# nucb-1 (NUCleoBindin homolog) in Caenorhabditis elegans

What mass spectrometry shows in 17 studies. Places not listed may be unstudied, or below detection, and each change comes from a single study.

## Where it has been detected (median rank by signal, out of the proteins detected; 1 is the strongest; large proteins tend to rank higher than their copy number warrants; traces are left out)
young adult	no. 880 of 5200 (2 studies, 820 to 930)
whole animal	no. 1200 of 5200 (2 studies, 990 to 1400)
whole organism	no. 1500 of 3800 (7 studies, 470 to 1900)
whole body	no. 1700 of 5100 (3 studies, 1600 to 2000)
L4 larva	no. 1100 of 1700 (1 study)
intestine	no. 1300 of 2100 (1 study)
larva	no. 1900 of 3300 (1 study)

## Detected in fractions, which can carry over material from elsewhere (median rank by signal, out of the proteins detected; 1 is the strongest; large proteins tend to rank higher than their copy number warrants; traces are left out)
whole animal, polysomes	no. 780 of 2900 (1 study)

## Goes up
L3 larvae (exiting dauer) vs dauer larvae — whole daf-2(e1370) mutant Caenorhabditis elegans larvae — 4× (n=3)

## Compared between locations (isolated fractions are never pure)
gonad vs intestine, single-worm tissue — Caenorhabditis elegans — 16× lower (n=6)
gonad vs intestine, tissue pooled from five worms — Caenorhabditis elegans — 26× lower (n=4)